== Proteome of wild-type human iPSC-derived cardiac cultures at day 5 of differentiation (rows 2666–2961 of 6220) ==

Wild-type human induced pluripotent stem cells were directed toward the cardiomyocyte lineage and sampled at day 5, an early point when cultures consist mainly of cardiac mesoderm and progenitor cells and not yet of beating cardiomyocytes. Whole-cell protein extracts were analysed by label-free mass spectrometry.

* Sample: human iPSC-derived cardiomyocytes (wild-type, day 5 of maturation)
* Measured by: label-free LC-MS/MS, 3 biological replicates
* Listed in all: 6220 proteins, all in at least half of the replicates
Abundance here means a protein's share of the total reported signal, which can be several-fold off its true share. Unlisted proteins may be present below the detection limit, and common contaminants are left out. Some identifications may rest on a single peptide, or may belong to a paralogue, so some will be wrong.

Heme oxygenase (biliverdin-producing) (HMOX2): 27 ppm; Annexin A11 (ANXA11): 27 ppm; Centrin-2 (CETN2): 27 ppm; Vacuolar fusion protein CCZ1 homolog B (CCZ1B): 27 ppm; Small ribosomal subunit protein bS1m (MRPS28): 27 ppm; 2-oxoadipate dehydrogenase complex component E1 (DHTKD1): 27 ppm; Rab9 effector protein with kelch motifs (RABEPK): 27 ppm; MICOS complex subunit MIC13 (MICOS13): 27 ppm; ADP/ATP translocase 2 (SLC25A5): 27 ppm; NADH dehydrogenase [ubiquinone] 1 alpha subcomplex assembly factor 2 (NDUFAF2): 27 ppm; Gamma-interferon-inducible protein 16 (IFI16): 27 ppm; Segment polarity protein dishevelled homolog DVL-3 (DVL3): 27 ppm; Multifunctional procollagen lysine hydroxylase and glycosyltransferase LH3 (PLOD3): 27 ppm; Atypical kinase COQ8B, mitochondrial (COQ8B): 27 ppm; Oxysterol-binding protein-related protein 11 (OSBPL11): 27 ppm; TRAF3-interacting protein 1 (TRAF3IP1): 27 ppm; Mothers against decapentaplegic homolog 5 (SMAD5): 27 ppm; Cyclic AMP-dependent transcription factor ATF-7 (ATF7-NPFF): 27 ppm; Lys-63-specific deubiquitinase (BRCC3): 27 ppm; Translation initiation factor eIF2B subunit gamma (EIF2B3): 27 ppm; Hexokinase-2 (HK2): 27 ppm.
DNA primase (PRIM1): 27 ppm; BRCA1-A complex subunit RAP80 (UIMC1): 27 ppm; Heterogeneous nuclear ribonucleoprotein C-like 4 (HNRNPCL4): 27 ppm; Large ribosomal subunit protein mL44 (MRPL44): 27 ppm; Liprin-alpha-1 (PPFIA1): 27 ppm; DNA mismatch repair protein Msh3 (MSH3): 27 ppm; Zinc finger protein 687 (ZNF687): 27 ppm; NPC intracellular cholesterol transporter 1 (NPC1): 27 ppm; E3 ubiquitin-protein ligase TRIP12 (TRIP12): 27 ppm; Transducin-like enhancer protein 1 (TLE1): 27 ppm; Glutamate--cysteine ligase catalytic subunit (GCLC): 27 ppm; Sodium/calcium exchanger 1 (SLC8A1): 27 ppm; Glycine dehydrogenase (decarboxylating), mitochondrial (GLDC): 27 ppm; BSD domain-containing protein 1 (BSDC1): 27 ppm; Dual specificity mitogen-activated protein kinase kinase 2 (MAP2K2): 27 ppm; ATP-dependent DNA/RNA helicase DHX36 (DHX36): 27 ppm; Calcium-transporting ATPase type 2C member 1 (ATP2C1): 27 ppm; RNA-binding protein EWS (EWSR1): 27 ppm; COP9 signalosome complex subunit 7b (COPS7B): 27 ppm; Coiled-coil domain-containing protein 13 (A0A3B3IRZ5): 27 ppm; Integrin alpha-7 (ITGA7): 27 ppm.
Programmed cell death protein 5 (PDCD5): 27 ppm; High mobility group protein 20A (HMG20A): 27 ppm; COMM domain-containing protein 9 (COMMD9): 27 ppm; Adenylate kinase 4, mitochondrial (AK4): 27 ppm; Probable cytosolic iron-sulfur protein assembly protein CIAO1 (CIAO1): 26 ppm; Chromodomain-helicase-DNA-binding protein 7 (CHD7): 26 ppm; Luc7-like protein 3 (LUC7L3): 26 ppm; Developmentally-regulated GTP-binding protein 2 (DRG2): 26 ppm; Tight junction-associated protein 1 (TJAP1): 26 ppm; Cystatin-SN (CST1): 26 ppm; Surfeit locus protein 6 (SURF6): 26 ppm; Arfaptin-2 (ARFIP2): 26 ppm; Caspase-3 (CASP3): 26 ppm; TOM1-like protein 1 (TOM1L1): 26 ppm; Telomerase Cajal body protein 1 (WRAP53): 26 ppm; Syntaxin-18 (STX18): 26 ppm; Integrator complex subunit 9 (INTS9): 26 ppm; Cytochrome c oxidase assembly protein COX11, mitochondrial (COX11): 26 ppm; Mitochondrial GTPase 1 (MTG1): 26 ppm; Epithelial splicing regulatory protein 1 (ESRP1): 26 ppm; U3 small nucleolar RNA-associated protein 6 homolog (UTP6): 26 ppm.
Survival of motor neuron-related-splicing factor 30 (SMNDC1): 26 ppm; Queuine tRNA-ribosyltransferase catalytic subunit 1 (QTRT1): 26 ppm; Brefeldin A-inhibited guanine nucleotide-exchange protein 1 (ARFGEF1): 26 ppm; MICOS complex subunit MIC19 (CHCHD3): 26 ppm; Collectin-12 (COLEC12): 26 ppm; Rho GTPase-activating protein 17 (ARHGAP17): 26 ppm; UPF0696 protein C11orf68 (C11orf68): 26 ppm; Tetratricopeptide repeat protein 19, mitochondrial (TTC19): 26 ppm; Ketosamine-3-kinase (FN3KRP): 26 ppm; Serine/threonine-protein phosphatase 2A 65 kDa regulatory subunit A beta isoform (PPP2R1B): 26 ppm; Dystrophin (DMD): 26 ppm; Vacuolar protein sorting-associated protein 4A (VPS4A): 26 ppm; Squalene monooxygenase (SQLE): 26 ppm; Nucleolar protein 12 (V9GYY5): 26 ppm; Protein bicaudal D homolog 1 (BICD1): 26 ppm; Alpha-mannosidase 2 (MAN2A1): 26 ppm; Thioredoxin-disulfide reductase (TXNRD2): 26 ppm; Cell division cycle protein 23 homolog (CDC23): 26 ppm; DNA repair protein XRCC1 (XRCC1): 26 ppm; Src substrate cortactin (CTTN): 26 ppm; Ubiquitin carboxyl-terminal hydrolase 13 (USP13): 26 ppm.
Zinc finger protein 638 (ZNF638): 26 ppm; Glutamate--cysteine ligase regulatory subunit (GCLM): 26 ppm; RUN and FYVE domain-containing protein 1 (RUFY1): 26 ppm; Chitobiosyldiphosphodolichol beta-mannosyltransferase (ALG1): 26 ppm; Serine/arginine-rich splicing factor 12 (SRSF12): 26 ppm; Serine/threonine-protein kinase haspin (HASPIN): 26 ppm; GPI-anchor transamidase (PIGK): 26 ppm; Zinc finger CCCH domain-containing protein 7B (ZC3H7B): 26 ppm; Fumarylacetoacetase (FAH): 26 ppm; Kinesin family member 1Bbeta isoform II (KIF1B): 26 ppm; Exocyst complex component 8 (EXOC8): 26 ppm; Ras-related protein Rab-18 (RAB18): 26 ppm; Protein FAM98A (FAM98A): 26 ppm; Pseudouridine-5'-phosphatase (PUDP): 26 ppm; Enoyl-CoA delta isomerase 2, mitochondrial (ECI2): 26 ppm; Kelch-like protein 7 (KLHL7): 26 ppm; G protein-coupled receptor 107, isoform CRA_c (GPR107): 26 ppm; U1 small nuclear ribonucleoprotein 70 kDa (SNRNP70): 26 ppm; Actin-related protein 2/3 complex subunit 3 (ARPC3): 26 ppm; Diphthine methyltransferase (DPH7): 26 ppm; StAR-related lipid transfer protein 3 (STARD3): 26 ppm.
Probable E3 ubiquitin-protein ligase HERC4 (HERC4): 26 ppm; Protein HGH1 homolog (HGH1): 26 ppm; Serine/threonine-protein kinase PLK1 (PLK1): 26 ppm; Histone-lysine N-methyltransferase 2C (KMT2C): 25 ppm; Deubiquitinating protein VCPIP1 (VCPIP1): 25 ppm; Cytochrome c oxidase subunit 1 (MT-CO1): 25 ppm; Collagen alpha-1(VI) chain (COL6A1): 25 ppm; Protein CMSS1 (CMSS1): 25 ppm; Alanine--tRNA ligase, mitochondrial (AARS2): 25 ppm; L-fuconate dehydratase (ENOSF1): 25 ppm; Protein argonaute-2 (AGO2): 25 ppm; ATP-dependent zinc metalloprotease YME1L1 (YME1L1): 25 ppm; RNA-binding protein 38 (RBM38): 25 ppm; Glutathione S-transferase Mu 4 (GSTM4): 25 ppm; Lysosome membrane protein 2 (SCARB2): 25 ppm; Inositol-1-monophosphatase (IMPA1): 25 ppm; Apoptosis-stimulating of p53 protein 2 (TP53BP2): 25 ppm; Heme-binding protein 1 (HEBP1): 25 ppm; Ras-related protein Rap-2b (RAP2B): 25 ppm; Polyadenylate-binding protein-interacting protein 1 (PAIP1): 25 ppm; Probable ATP-dependent RNA helicase DDX41 (DDX41): 25 ppm.
Ras GTPase-activating protein 2 (RASA2): 25 ppm; Chitinase domain-containing protein 1 (CHID1): 25 ppm; SWI/SNF-related matrix-associated actin-dependent regulator of chromatin subfamily E member 1 (SMARCE1): 25 ppm; Cyclin-dependent kinase 13 (CDK13): 25 ppm; TRAF-type zinc finger domain-containing protein 1 (TRAFD1): 25 ppm; Ubiquitin/ISG15-conjugating enzyme E2 L6 (UBE2L6): 25 ppm; Ras-related protein Rab-35 (RAB35): 25 ppm; Tetratricopeptide repeat protein 4 (TTC4): 25 ppm; DNA-directed RNA polymerase I subunit RPA49 (POLR1E): 25 ppm; Unconventional prefoldin RPB5 interactor 1 (URI1): 25 ppm; Troponin T, cardiac muscle (TNNT2): 25 ppm; Bystin (BYSL): 25 ppm; Casein kinase I isoform alpha (CSNK1A1): 25 ppm; Syntaxin-4 (STX4): 25 ppm; Pyruvate dehydrogenase protein X component, mitochondrial (PDHX): 25 ppm; Kinesin-like protein KIF3A (KIF3A): 25 ppm; Protein FAM3C (FAM3C): 25 ppm; Mitogen-activated protein kinase kinase kinase 15 (MAP3K15): 25 ppm; Alsin (ALS2): 25 ppm; Peptidase inhibitor 15 (PI15): 25 ppm; Large ribosomal subunit protein uL24m (MRPL24): 25 ppm.
WD repeat-containing protein 74 (WDR74): 25 ppm; eEF1A lysine and N-terminal methyltransferase (METTL13): 25 ppm; ATP synthase F(0) complex subunit a (MT-ATP6): 25 ppm; VPS35 endosomal protein-sorting factor-like (VPS35L): 25 ppm; ADP-ribose glycohydrolase MACROD1 (MACROD1): 25 ppm; WD repeat domain 55, isoform CRA_b (WDR55): 25 ppm; Actin-binding protein WASF2 (WASF2): 25 ppm; RNA exonuclease 4 (REXO4): 25 ppm; Perilipin-2 (PLIN2): 25 ppm; Collagen alpha-1(IV) chain (COL4A1): 25 ppm; Plastin-2 (LCP1): 25 ppm; 39S ribosomal protein L45, mitochondrial (MRPL45): 25 ppm; Mitochondrial intermediate peptidase (MIPEP): 25 ppm; DNA replication complex GINS protein PSF2 (GINS2): 25 ppm; Guanine nucleotide-exchange factor SEC12 (PREB): 25 ppm; Exocyst complex component 1 (EXOC1): 25 ppm; Phosphatidylinositol 4-phosphate 3-kinase C2 domain-containing subunit alpha (PIK3C2A): 25 ppm; 3'-5' RNA helicase YTHDC2 (YTHDC2): 25 ppm; Protein SCAF11 (SCAF11): 25 ppm; Exosome complex component RRP42 (EXOSC7): 24 ppm; Integrin alpha-V (ITGAV): 24 ppm.
Propionyl-CoA carboxylase alpha chain, mitochondrial (PCCA): 24 ppm; UPF0598 protein C8orf82 (C8orf82): 24 ppm; Nucleoporin p54 (NUP54): 24 ppm; DDB1- and CUL4-associated factor 7 (DCAF7): 24 ppm; Cell cycle checkpoint protein RAD17 (RAD17): 24 ppm; Calcium uniporter protein, mitochondrial (MCU): 24 ppm; U3 small nucleolar ribonucleoprotein protein IMP3 (IMP3): 24 ppm; Rho GTPase-activating protein 5 (ARHGAP5): 24 ppm; Oxysterol-binding protein-related protein 9 (OSBPL9): 24 ppm; FAST kinase domain-containing protein 4 (TBRG4): 24 ppm; Phosphatidylinositol 3-kinase catalytic subunit type 3 (PIK3C3): 24 ppm; Pre-B-cell leukemia transcription factor 1 (PBX1): 24 ppm; Mesencephalic astrocyte-derived neurotrophic factor (MANF): 24 ppm; Proteasome assembly chaperone 1 (PSMG1): 24 ppm; Dolichyl-P-Glc:Glc(2)Man(9)GlcNAc(2)-PP-dolichol alpha-1,2-glucosyltransferase (ALG10): 24 ppm; Ferrochelatase, mitochondrial (FECH): 24 ppm; Ethanolaminephosphotransferase 1 (SELENOI): 24 ppm; DDB1- and CUL4-associated factor 8 (DCAF8): 24 ppm; Alpha-helical coiled-coil rod protein (CCHCR1): 24 ppm; Ribosome assembly protein METTL17, mitochondrial (METTL17): 24 ppm; D-beta-hydroxybutyrate dehydrogenase, mitochondrial (BDH1): 24 ppm.
SH2/SH3 adapter protein NCK1 (NCK1): 24 ppm; Histone H1.0 (H1-0): 24 ppm; Oligosaccharyltransferase complex subunit (OSTC): 24 ppm; Protein kinase C and casein kinase substrate in neurons protein 3 (PACSIN3): 24 ppm; Mitochondrial carrier homolog 1 (MTCH1): 24 ppm; ARF GTPase-activating protein GIT2 (GIT2): 24 ppm; Ras-related protein Ral-A (RALA): 24 ppm; NEDD8-conjugating enzyme UBE2F (UBE2F): 24 ppm; Gem-associated protein 2 (GEMIN2): 24 ppm; RNA polymerase II-associated protein 1 (RPAP1): 24 ppm; Pancreatic progenitor cell differentiation and proliferation factor (PPDPF): 24 ppm; Transmembrane emp24 domain-containing protein 3 (TMED3): 24 ppm; Charged multivesicular body protein 2a (CHMP2A): 24 ppm; GTPase-activating protein and VPS9 domain-containing protein 1 (GAPVD1): 24 ppm; Creatine kinase M-type (CKM): 24 ppm; Endoribonuclease LACTB2 (LACTB2): 24 ppm; Glutathione S-transferase 3, mitochondrial (MGST3): 24 ppm; Small ribosomal subunit protein mS35 (MRPS35): 24 ppm; Exosome complex component RRP41 (EXOSC4): 24 ppm; Wings apart-like protein homolog (WAPL): 24 ppm; Ribosomal RNA small subunit methyltransferase NEP1 (EMG1): 24 ppm.
Dehydrogenase/reductase SDR family member 4-like 2 (DHRS4L2): 24 ppm; Complex III assembly factor LYRM7 (LYRM7): 24 ppm; Selenocysteine lyase (SCLY): 24 ppm; Mapk-regulated corepressor-interacting protein 1 (MCRIP1): 24 ppm; Rho-related BTB domain-containing protein 3 (RHOBTB3): 24 ppm; DNA-directed RNA polymerase I subunit RPA43 (POLR1F): 24 ppm; tRNA (guanine(6)-N(2))-methyltransferase THUMP3 (THUMPD3): 24 ppm; MTOR-associated protein MEAK7 (MEAK7): 24 ppm; Trafficking protein particle complex subunit 1 (TRAPPC1): 24 ppm; Deoxynucleoside triphosphate triphosphohydrolase SAMHD1 (SAMHD1): 24 ppm; Transcriptional enhancer factor TEF-5 (TEAD3): 24 ppm; mRNA-decapping enzyme 1A (DCP1A): 23 ppm; Prenylcysteine oxidase 1-like (PCYOX1L): 23 ppm; Hydroxymethylglutaryl-CoA lyase, mitochondrial (HMGCL): 23 ppm; Peroxisomal membrane protein PEX14 (PEX14): 23 ppm; Mucosa-associated lymphoid tissue lymphoma translocation protein 1 (MALT1): 23 ppm; ATPase MORC2 (MORC2): 23 ppm; PHD finger protein 3 (PHF3): 23 ppm; Protein dpy-30 homolog (DPY30): 23 ppm; Transforming growth factor beta-1-induced transcript 1 protein (TGFB1I1): 23 ppm; MKI67 FHA domain-interacting nucleolar phosphoprotein (NIFK): 23 ppm.
Neuropilin-2 (NRP2): 23 ppm; Cell cycle control protein 50A (TMEM30A): 23 ppm; Ubiquitin-like modifier-activating enzyme ATG7 (ATG7): 23 ppm; Melanoma inhibitory activity protein 2 (MIA2): 23 ppm; Ribonuclease P protein subunit p30 (RPP30): 23 ppm; Cytochrome b5 (CYB5A): 23 ppm; Zinc finger MYM-type protein 4 (ZMYM4): 23 ppm; Heat shock factor-binding protein 1 (HSBP1): 23 ppm; Guanylate kinase (GUK1): 23 ppm; Stromal membrane-associated protein 1 (SMAP1): 23 ppm; Aquaporin-1 (AQP1): 23 ppm; Signal recognition particle receptor subunit beta (SRPRB): 23 ppm; Serine/threonine-protein kinase RIO2 (RIOK2): 23 ppm; Transcriptional regulator protein Pur-beta (PURB): 23 ppm; Partitioning defective 3 homolog (PARD3): 23 ppm; Mitochondrial fission 1 protein (FIS1): 23 ppm; Ubiquitin carboxyl-terminal hydrolase 24 (USP24): 23 ppm; Vesicle-fusing ATPase (SPATA5): 23 ppm; Trafficking protein particle complex subunit 2-like protein (TRAPPC2L): 23 ppm; Prolyl 3-hydroxylase OGFOD1 (OGFOD1): 23 ppm; Guided entry of tail-anchored proteins factor 1 (GET1-SH3BGR): 23 ppm.
Nicotinate phosphoribosyltransferase (NAPRT): 23 ppm; Zinc finger protein 90 (ZNF90): 23 ppm; Influenza virus NS1A-binding protein (IVNS1ABP): 23 ppm; HCG1999928, isoform CRA_a (PPT2): 23 ppm; Cleavage and polyadenylation-specificity factor subunit 4 (CPSF4): 23 ppm; Hyccin (FAM126A): 23 ppm; Alpha-globin transcription factor CP2 (TFCP2): 23 ppm; Tonsoku-like protein (TONSL): 23 ppm; Ubiquitin-like protein 4A (UBL4A): 23 ppm; Ras-related protein R-Ras2 (RRAS2): 23 ppm; Cohesin subunit SA-1 (STAG1): 23 ppm; Integrator complex subunit 4 (INTS4): 23 ppm; tRNA-uridine aminocarboxypropyltransferase 2 (DTWD2): 23 ppm; RNA 3'-terminal phosphate cyclase (RTCA): 23 ppm; Arginine and glutamate-rich protein 1 (ARGLU1): 23 ppm; Ethylmalonyl-CoA decarboxylase (ECHDC1): 23 ppm; Zinc finger FYVE domain-containing protein 21 (ZFYVE21): 23 ppm; Glycerol-3-phosphate phosphatase (PGP): 23 ppm; Phosphatidate phosphatase LPIN1 (LPIN1): 23 ppm; UV excision repair protein RAD23 homolog A (RAD23A): 23 ppm; ATPase H(+)-transporting lysosomal accessory protein 2 (ATP6AP2): 23 ppm.
Ras-related protein Rap-2a (RAP2A): 23 ppm; Beta-glucuronidase (GUSB): 23 ppm; 28S ribosomal protein S23, mitochondrial (MRPS23): 23 ppm; Nucleolar protein 14 (NOP14): 23 ppm; Uncharacterized protein C1orf122 (C1orf122): 23 ppm; Sorting nexin-27 (SNX27): 23 ppm; Transcription initiation factor TFIID subunit 6 (TAF6): 23 ppm; Large ribosomal subunit protein mL65 (MRPS30): 23 ppm; Replication factor C subunit 1 (RFC1): 23 ppm; 2-aminoethanethiol dioxygenase (ADO): 23 ppm; Retinoic acid receptor RXR-alpha (RXRA): 23 ppm; sn-1-specific diacylglycerol lipase ABHD11 (ABHD11): 23 ppm; ATP-dependent RNA helicase DDX24 (DDX24): 23 ppm; Exosome complex component RRP43 (EXOSC8): 23 ppm; GDP-L-fucose synthase (GFUS): 23 ppm; Disabled homolog 2 (DAB2): 23 ppm; Copper homeostasis protein cutC homolog (CUTC): 23 ppm; Methylmalonyl-CoA mutase, mitochondrial (MMUT): 22 ppm; FAD-dependent oxidoreductase domain-containing protein 1 (FOXRED1): 22 ppm; Anoctamin-6 (ANO6): 22 ppm; Condensin-2 complex subunit D3 (NCAPD3): 22 ppm.
HIG1 domain family member 2A, mitochondrial (HIGD2A): 22 ppm; Histone-lysine N-methyltransferase NSD2 (NSD2): 22 ppm.